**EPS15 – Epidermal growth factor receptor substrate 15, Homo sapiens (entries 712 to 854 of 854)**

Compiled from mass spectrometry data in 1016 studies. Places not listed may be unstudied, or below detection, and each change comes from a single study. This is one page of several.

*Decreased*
human induced pluripotent stem cells 201B7 vs human dermal fibroblasts HDF1388 in culture; iPSC 201B7 vs parental dermal fibroblasts: 2.1x (n=3)
small extracellular vesicles from the supernatant of human iPSC-derived astrocytes; TNFα and IL-1β stimulation (14 days) vs unstimulated: 1.5x (n=5)
human induced pluripotent stem cells differentiated into keratinocytes in culture; passage 0 vs day 17 of differentiation: 2.1x (n=5)
human KOLF2.1J iPSCs differentiated into neurons in culture; day 14 of neuronal differentiation vs undifferentiated iPSCs: 1.6x (n=5)
human iPSC-derived (KOLF2.1J) neurons differentiated for 21 days; HSV-1 (MOI 1, 5 days) vs mock infection: quantified only in mock 5 d (n=3)
human Ff-I01 iPSCs differentiated into hepatocyte-like cells in 2D culture; day 7 of differentiation vs day 0 iPSCs: 1.8x (n=3)
human Ff-I01 iPSCs differentiated into hepatocyte-like cells in 2D culture; day 9 of differentiation vs day 0 iPSCs: 1.4x (n=3)
human K029A melanoma cells; chronic BRAF-inhibitor resistant vs parental, both DMSO-treated: 1.7x (n=3)
human K562 chronic myeloid leukemia cells and their imatinib-resistant derivative ImR; imatinib-resistant ImR vs parental K562, both drug-free: 1.3x (n=4)
left ventricular myocardial tissue of human adults; aortic valve stenosis vs mitral valve regurgitation: 1.6x (n=17)
human LM3 hepatocellular carcinoma cells; MALAT1 knockdown vs negative control: 1.6x (n=3)
monocyte-derived myeloid cells from healthy human blood donors; CAF-induced MDSC vs immature dendritic cells: 1.7x (n=3)
human erythrocytes isolated from peripheral blood vs human circulating reticulocytes isolated from peripheral blood; erythrocytes vs circulating reticulocytes: 3.1x (n=4)
culture supernatant of human THP-1 cells; TNF plus cycloheximide (4 h) vs before treatment: 2.7x (n=4)
chromatin fraction of human U2OS cells; H2O2 (5 min) vs untreated: 1.6x (n=4)
chromatin fraction of human U2OS cells; H2O2 (20 min) vs untreated: 1.7x (n=4)

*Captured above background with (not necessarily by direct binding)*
anti-FLAG pull-downs from human 293GP cells; FLAG-RSK3 pull-down vs empty FLAG vector pull-down: quantified only in FLAG-RSK3 (n=3)
streptavidin pull-downs of biotinylated proteins from human A375 melanoma cells expressing TurboID-HMGB2 vs streptavidin pull-downs of biotinylated proteins from human A375 melanoma cells expressing nuclear-localized TurboID; TurboID-HMGB2 pull-down vs nuclear-localized TurboID control: 2x (n=3)
streptavidin pull-downs of biotinylated proteins from human cells expressing TurboID constructs; TurboID-KCNK3 pull-down vs YFP or empty-vector control: 29x (n=4)
streptavidin pull-downs of biotinylated proteins from human cells expressing APEX constructs; APEX-KCNK3 pull-down vs YFP or empty-vector control: quantified only in APEX-KCNK3 (n=3)
streptavidin pull-downs from human cells expressing miniTurbo-OPTN-GFP; biotin labeling vs no biotin, both after bafilomycin A1 pretreatment: 5.3x (n=4)
anti-HA pull-downs from human cultured cells arrested in mitosis with nocodazole and treated with BI-2536; PLK1-3HA pull-down vs control pull-down: 16x (n=6)
BirA*-FLAG bait BioID streptavidin pull-downs from human Flp-In T-REx 293 cells; Kir2.1 Δ314-315 mutant BioID vs transmembrane control BioID: 4.3x (n=3)
streptavidin pull-downs of biotinylated proteins from human HEK293 Flp-In T-REx cells carrying BirA*-FLAG-HDLBP; BirA*-FLAG-HDLBP induced (doxycycline) vs uninduced, both with biotin: quantified only in HDLBP BioID (n=2)
streptavidin pull-downs of biotinylated proteins from human HEK293 Flp-In T-REx cells expressing FLAG-TurboID constructs; RNPS1 RRM-TurboID vs NLS-TurboID control: quantified only in RNPS1 RRM (n=4)
streptavidin pull-downs of biotinylated proteins from human HEK293 cells; APEX2-CFTR WT pull-down vs non-transfected cells: quantified only in APEX2-CFTR WT (n=3)
streptavidin pull-downs of biotinylated proteins from human HEK293 cells; TurboID-CFTR WT pull-down vs non-transfected cells: quantified only in TurboID-CFTR WT (n=4)
streptavidin pull-downs of biotinylated proteins from human HEK293 DPP9 knockout Flp-In T-REx cells; HA-miniTurboID-DPP9 S730A pull-down vs cells without bait, both with thapsigargin: quantified only in mTB-DPP9 S730A bait (n=2)
pull-downs from the cytoplasmic fraction of DSP-crosslinked human HEK293-F cells; anti-CCT3 IP vs mock IgG IP, cytoplasmic fraction: quantified only in cytoplasm CCT3 (n=4)
streptavidin pull-downs from human HEK293T cells transiently expressing BirA* fusion proteins; BirA*-LSD1 pull-down vs BirA*-NLS: quantified only in LSD1 bait (n=3)
streptavidin pull-downs from human HEK293T cells transiently expressing BirA* fusion proteins; HDAC1-BirA* pull-down vs BirA*-NLS: quantified only in HDAC1 bait (n=3)
streptavidin pull-downs from human HEK293T cells transiently expressing BirA* fusion proteins; BirA*-PHF21A pull-down vs BirA*-NLS: quantified only in PHF21A bait (n=3)
Strep-Tactin pull-downs from human HEK293T cell lysate; ubiquitin pull-down vs empty beads: 13x (n=3)
Strep-Tactin pull-downs from human HEK293T whole cell extract; Strep-tagged ubiquitin pull-down vs empty beads: 9.5x (n=3)
anti-GFP pull-downs from human HEK293T cells transiently expressing GFP-fusion proteins; GFP-TRIB3 pull-down vs GFP alone: 55x (n=3)
anti-GFP pull-downs from human HEK293T cells transiently expressing GFP-fusion proteins; GFP-TRIB3 N-terminal deletion pull-down vs GFP alone: 64x (n=3)
anti-GFP pull-downs from human HEK293T cells transiently expressing GFP-fusion proteins; GFP-TRIB3 C-terminal deletion pull-down vs GFP alone: 33x (n=3)
streptavidin pull-downs of biotinylated proteins from human HEK293T cells; APEX2-HspB2 with equimolar HspB3 vs APEX2-NLS control: 5.1x (n=2)
BioID2 streptavidin pull-downs from human HEK293T cells; BioID2-LRRK2 pull-down vs BioID2 tag alone: 4.9x (n=9)
APEX proximity-labelling pull-downs from human HEK293T cells; APEX-p62 pull-down vs APEX alone: 2.7x (n=5)
anti-AAK1 immunoprecipitates from human hTERT RPE1 cells; anti-AAK1 IP from wild-type vs AAK1 knockout cells: 5.2x (n=4)
immunoprecipitates from human induced pluripotent stem cells; anti-G9a pull-down vs control IgG pull-down: quantified only in G9a IP (n=3, technical repeats)
streptavidin pull-downs of biotinylated proteins from human Jurkat T cells; Kv1.3-TurboID fusion pull-down vs non-TurboID control pull-down: quantified only in Kv1.3-TurboID (n=3)
streptavidin pull-downs of cell-surface proximity-labelled human MEL562 melanoma cells; TLR7 probe vs IgG control: quantified only in TLR7 probe (n=3)
streptavidin pull-downs of biotinylated proteins from human MRC-5/hTERT lung fibroblasts expressing TurboID fusions; IFNAR1-TurboID vs Lyn11-GFP-TurboID, no IFN-α2: 2.1x (n=2)
streptavidin pull-downs of biotinylated proteins from human MRC-5/hTERT lung fibroblasts expressing TurboID fusions; IFNAR1-TurboID vs Lyn11-GFP-TurboID, both with IFN-α2 for 20 min: 2.2x (n=3)
immunoprecipitates from oocyte-like cells differentiated from human H9 embryonic stem cells with BMP4 and BOLL overexpression; anti-BOLL pull-down vs IgG control pull-down: 3.2x (n=2)
anti-V5 pull-downs from human OVCAR5 ovarian cancer cells; V5-CT45 pull-down vs V5 alone: quantified only in OVCAR5 V5-CT45 (n=3)
anti-FLAG pull-downs from human RCC4 cells; Flag-VHL pull-down vs control pull-down: 2.1x (n=3)
streptavidin pull-downs from human SH-SY5Y cells stably expressing myc-APEX2-CCNF; APEX2-CCNF biotinylation with biotin-phenol vs without biotin-phenol: quantified only in with biotin-phenol (n=3)
streptavidin pull-downs of APEX-biotinylated proteins from tetracycline-induced human U2OS cells under sodium arsenate stress; G3BP1-APEX vs NES-APEX pull-down, both with QUMA-1 and arsenate stress: 2.2x (n=4)

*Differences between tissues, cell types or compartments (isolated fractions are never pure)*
Homo sapiens A549 cells; late vs early endosomes, infected without amphotericin B: 1.9x lower (n=3)
guanidine-HCl extracts of thoracic aortic aneurysm tissue from patients; anion exchange early peak vs protein extract: 7.4x higher (n=3)
Homo sapiens CD4+ T cells; nucleus vs cytosol, resting cells: 4.1x lower (n=3)
Homo sapiens CD4+ T cells; membrane/organelle fraction vs cytosol, resting cells: 2.2x lower (n=3)
Homo sapiens; fibroblasts vs iPSCs: 1.6x higher (n=3)
Homo sapiens; foreskin fibroblasts vs H9 embryonic stem cells: 1.4x higher (n=3)
Homo sapiens foreskin fibroblasts; nuclear vs cytoplasmic fraction, mock-infected: 2.2x lower (n=3)
Homo sapiens HEK293F cells; nuclear fraction vs cytoplasmic fraction: 1.7x lower (n=4)
Homo sapiens; hiPS cells vs HEK293 cells, both carrying inducible KRAB-dCas9: 2.8x lower (n=3)
Homo sapiens; KURAMOCHI vs OVSAHO cells: 1.6x higher (n=6)
Homo sapiens; KURAMOCHI vs NIHOVCAR3 cells: 2.3x higher (n=6)
sorted cells of the IDH1-mutant astrocytoma-derived line LGG275 after growth factor withdrawal; CD44-negative GLAST-negative oligodendrocyte-like cells vs CD44-positive GLAST-positive astrocyte-like cells: 2.5x lower (n=3)
human neural stem cells; nucleus vs cytosol: 1.6x lower (n=4)
Homo sapiens; hSYN1::dTomato+ neurons vs SOX2::EGFP+ progenitors at day 40: 2.3x lower (n=3)
Homo sapiens; hSYN1::dTomato+ neurons vs SOX2::EGFP+ progenitors at day 60: 1.9x lower (n=3)
Homo sapiens; hSYN1::dTomato+ neurons vs SOX2::EGFP+ progenitors at day 90: 2.1x lower (n=3)
Homo sapiens; hSYN1::dTomato+ neurons vs SOX2::EGFP+ progenitors at day 120: 1.7x lower (n=3)
Homo sapiens; fibroblast-like synoviocytes vs mesenchymal stromal cells: 1.8x higher (n=5)

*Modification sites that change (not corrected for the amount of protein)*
K413 ubiquitylation (GlyGly on lysine) (P42566): left atrial appendage tissue of patients undergoing cardiac valve surgery; atrial fibrillation vs sinus rhythm: 1.5x higher (n=3)
K788 acetylation (P42566): human HAP1 cells; HDAC3 knockout with catalytically inactive HDAC3 vs wild type: 1.4x higher (n=3)
K818 ubiquitylation (GlyGly on lysine) (P42566): left atrial appendage tissue of patients undergoing cardiac valve surgery; atrial fibrillation vs sinus rhythm: 2.3x higher (n=3)
S140 phosphorylation (P42566): human ML-1 cells; 10% serum (10 min) vs untreated: 3.9x lower (n=4)
S140 phosphorylation (P42566): human PANC-1 pancreatic carcinoma cells; vvDD-IL2 vaccinia virus infection vs mock: 1.4x higher (n=4)
S221 phosphorylation (P42566): human PANC-1 pancreatic carcinoma cells; vvDD-IL2 vaccinia virus infection vs mock: 1.4x higher (n=4)
S323 phosphorylation (P42566): human PANC-1 pancreatic carcinoma cells; vvDD-IL2 vaccinia virus infection vs mock: 2.2x higher (n=4)
S324 phosphorylation (P42566): human BL-2 Burkitt lymphoma cells; 30 min anti-IgM stimulation vs unstimulated, both with DMSO solvent: 1.5x higher (n=2)
S324 phosphorylation (P42566): FACS-sorted erythroid cells from in vitro differentiation of human CD34+ hematopoietic stem and progenitor cells; orthochromatic stage vs polychromatophilic stage: 2.6x higher (n=4)
S324 phosphorylation (P42566): human HCT116 cells; Salmonella infection (30 min) vs uninfected: 2x higher (n=3)
S324 phosphorylation (P42566): human HCT116 cells; Salmonella infection (2 h) vs uninfected: 2.6x higher (n=3)
S324 phosphorylation (P42566): human PANC-1 pancreatic carcinoma cells; vvDD-IL2 vaccinia virus infection vs mock: 2.4x higher (n=4)
S324 phosphorylation (P42566): human retinal pigment epithelial cells; USP7 inhibitor (2 h) vs untreated: 1.5x higher (n=3)
S324 phosphorylation (P42566): human retinal pigment epithelial cells; USP7 inhibitor (4 h) vs untreated: 1.7x higher (n=2)
S324 phosphorylation (P42566): human RPE1 epithelial cells; DYRK1B-SFB overexpression (doxycycline, 36 h) vs DYRK1B control line: 2.4x higher (n=2)
S324 phosphorylation (P42566): human skin-derived mast cells cultured from skin; SCF (8 min) vs untreated: quantified only in SCF 8 min (n=3)
S467 phosphorylation (P42566): human OVCAR5 ovarian cancer cells; cisplatin for 24 h vs untreated, V5-CT45 cells: 1.9x higher (n=4)
S470 phosphorylation (P42566): human OVCAR5 ovarian cancer cells; cisplatin for 24 h vs untreated, V5-CT45 cells: 1.8x higher (n=4)
S485 phosphorylation (P42566): washed blood platelets from healthy adult volunteers; CRP-XL (10 µg/ml, 5 min) vs resting: 1.4x higher (n=5)
S485 phosphorylation (P42566): human OVCAR5 ovarian cancer cells; cisplatin for 24 h vs untreated, V5-CT45 cells: 1.7x lower (n=4)
S485 phosphorylation (P42566): human PANC-1 pancreatic carcinoma cells; vvDD-IL2 vaccinia virus infection vs mock: 1.5x higher (n=4)
S491 phosphorylation (P42566): human PANC-1 pancreatic carcinoma cells; vvDD-IL2 vaccinia virus infection vs mock: 1.4x higher (n=4)
S562 phosphorylation (P42566): human RPE1 epithelial cells; DYRK1B-SFB overexpression (doxycycline, 36 h) vs DYRK1B control line: 1.5x higher (n=2)
S595 phosphorylation (P42566): human BL-2 Burkitt lymphoma cells; 30 min anti-IgM stimulation vs unstimulated, both with DMSO solvent: 1.3x higher (n=2)
S681 phosphorylation (P42566): washed blood platelets from healthy adult volunteers; CRP-XL (10 µg/ml, 5 min) vs resting: 1.7x higher (n=5)
S684 phosphorylation (P42566): human PANC-1 pancreatic carcinoma cells; vvDD-IL2 vaccinia virus infection vs mock: 2.2x higher (n=4)
S744 phosphorylation (P42566): human PANC-1 pancreatic carcinoma cells; vvDD-IL2 vaccinia virus infection vs mock: 3.7x higher (n=4)
S746 phosphorylation (P42566): human BL-2 Burkitt lymphoma cells; 30 min anti-IgM stimulation vs unstimulated, both with DMSO solvent: 5.2x higher (n=2)
S746 phosphorylation (P42566): washed blood platelets from healthy adult volunteers; CRP-XL (10 µg/ml, 5 min) vs resting: 3.5x higher (n=5)
S746 phosphorylation (P42566): human cardiac myocytes (HCM) in culture; 10% serum (10 min) vs untreated: 1.7x higher (n=4)
S746 phosphorylation (P42566): human ML-1 cells; 10% serum (10 min) vs untreated: 1.6x higher (n=4)
S746 phosphorylation (P42566): human PANC-1 pancreatic carcinoma cells; vvDD-IL2 vaccinia virus infection vs mock: 2.8x higher (n=4)
S790 phosphorylation (P42566): human BL-2 Burkitt lymphoma cells; 30 min anti-IgM stimulation vs unstimulated, both with DMSO solvent: 3.5x higher (n=2)
S790 phosphorylation (P42566): washed blood platelets from healthy adult volunteers; CRP-XL (10 µg/ml, 5 min) vs resting: 2.9x higher (n=5)
S790 phosphorylation (P42566): human liver cancer cells; PIM3 overexpression vs control: 1.8x lower (n=3)
S790 phosphorylation (P42566): human PANC-1 pancreatic carcinoma cells; vvDD-IL2 vaccinia virus infection vs mock: 1.6x higher (n=4)
S796 phosphorylation (P42566): human 5637 bladder cancer cells; hypoxia and glucose deprivation vs normoxia and glucose-replete: 1.8x higher (n=3)
S796 phosphorylation (P42566): human A549 cells; HBSS starvation (1 h) vs fed DMEM: 2.5x higher (n=6)
S796 phosphorylation (P42566): human ACHN kidney cancer cells with RICTOR shRNA vs human ACHN kidney cancer cells with scrambled shRNA; RICTOR shRNA vs scrambled shRNA, both not irradiated: 3.8x higher (n=4)
S796 phosphorylation (P42566): human BL-2 Burkitt lymphoma cells; 30 min anti-IgM stimulation vs unstimulated, both with DMSO solvent: 1.5x higher (n=2)
S796 phosphorylation (P42566): human NCI-H358 lung cancer cells; MRTX1257 (72 h) vs DMSO: 1.4x lower (n=4)
S796 phosphorylation (P42566): human HMEC-1 microvascular endothelial cells; cardiac progenitor cell EVs (30 min) vs PBS: 1.6x lower (n=3)
S796 phosphorylation (P42566): human Jurkat T cells; activation for 6 h vs unstimulated: 2.4x lower (n=3)
S796 phosphorylation (P42566): human PANC-1 pancreatic carcinoma cells; vvDD-IL2 vaccinia virus infection vs mock: 1.5x higher (n=4)
S796 phosphorylation (P42566): human retinal pigment epithelial cells; USP7 inhibitor (2 h) vs untreated: 2.1x higher (n=3)
S796 phosphorylation (P42566): human retinal pigment epithelial cells; USP7 inhibitor (4 h) vs untreated: 1.6x higher (n=2)
S796 phosphorylation (P42566): human SW-480 colorectal adenocarcinoma cells; LB-100 (4 µM, 12 h) vs untreated: 1.7x higher (n=4)
S796 phosphorylation (P42566): CMAS knockout THP-1 macrophages stimulated with LPS; lipid-tethered Siglec-9 glycopolypeptide vs vehicle, both with LPS for 5 min: 1.7x higher (n=3)
S814 phosphorylation (P42566): human A549-ACE2 cells; SARS-CoV-2 infection (24 h) vs mock: 1.8x higher (n=3)
S814 phosphorylation (P42566): human BL-2 Burkitt lymphoma cells; 30 min anti-IgM stimulation vs unstimulated, both with DMSO solvent: 1.5x higher (n=2)
S814 phosphorylation (P42566): human NCI-H358 lung cancer cells; MRTX1257 (24 h) vs DMSO: 1.4x lower (n=4)
S814 phosphorylation (P42566): human Jurkat T cells; activation for 15 min vs unstimulated: 1.7x higher (n=3)
S814 phosphorylation (P42566): human Jurkat T cells; activation for 18 h vs unstimulated: 2.1x higher (n=3)
S814 phosphorylation (P42566): human OVCAR5 ovarian cancer cells; cisplatin for 24 h vs untreated, V5 control cells: 1.8x lower (n=4)
S814 phosphorylation (P42566): human OVCAR5 ovarian cancer cells; cisplatin for 24 h vs untreated, V5-CT45 cells: 2.1x lower (n=4)
S814 phosphorylation (P42566): human PANC-1 pancreatic carcinoma cells; vvDD-IL2 vaccinia virus infection vs mock: 1.5x higher (n=4)
S814 phosphorylation (P42566): differentiated human SGBS adipocytes at day 12; 2 µM rosiglitazone vs solvent control: 2x higher (n=4)
S814 phosphorylation (P42566): human skin-derived mast cells cultured from skin; SCF (8 min) vs untreated: 2.4x higher (n=3)
S814 phosphorylation (P42566): human skin-derived mast cells cultured from skin; SCF (30 min) vs untreated: 2.9x higher (n=3)
S814 phosphorylation (P42566): human skin-derived mast cells cultured from foreskin tissue; SCF (8 min) vs untreated: 2.4x higher (n=3)
S814 phosphorylation (P42566): human skin-derived mast cells cultured from foreskin tissue; SCF (30 min) vs untreated: 2.9x higher (n=3)
S814 phosphorylation (P42566): human T24 bladder cancer cells; hypoxia and glucose deprivation vs normoxia and glucose-replete: 2x lower (n=3)
T668 phosphorylation (P42566): washed blood platelets from healthy adult volunteers; CRP-XL (10 µg/ml, 5 min) vs resting: 9.4x higher (n=5)
T683 phosphorylation (P42566): human cardiac myocytes (HCM) in culture; 10% serum (10 min) vs untreated: 13x lower (n=4)
T683 phosphorylation (P42566): human SU-DHL-4 cells; additional 10% serum (10 min) vs untreated: 14x higher (n=4)
T777 phosphorylation (P42566): human HaCaT cells; 10% serum (10 min) vs untreated: 24x lower (n=4)
T777 phosphorylation (P42566): human PANC-1 pancreatic carcinoma cells; vvDD-IL2 vaccinia virus infection vs mock: 1.5x higher (n=4)
T777 phosphorylation (P42566): differentiated human SGBS adipocytes at day 12; 2 µM rosiglitazone vs solvent control: 2.3x lower (n=4)
T777 phosphorylation (P42566): differentiated human SGBS adipocytes at day 12 vs human SGBS preadipocytes; differentiated adipocytes (solvent) vs preadipocytes: 3.7x higher (n=4)
T777 phosphorylation (P42566): human skin-derived mast cells cultured from skin; SCF (8 min) vs untreated: 3.2x higher (n=3)
T777 phosphorylation (P42566): human skin-derived mast cells cultured from skin; SCF (30 min) vs untreated: 4.3x higher (n=3)
T777 phosphorylation (P42566): human skin-derived mast cells cultured from foreskin tissue; SCF (8 min) vs untreated: 3.2x higher (n=3)
T777 phosphorylation (P42566): human skin-derived mast cells cultured from foreskin tissue; SCF (30 min) vs untreated: 4.3x higher (n=3)
T779 phosphorylation (P42566): human BL-2 Burkitt lymphoma cells; 30 min anti-IgM stimulation vs unstimulated, both with DMSO solvent: 1.5x higher (n=2)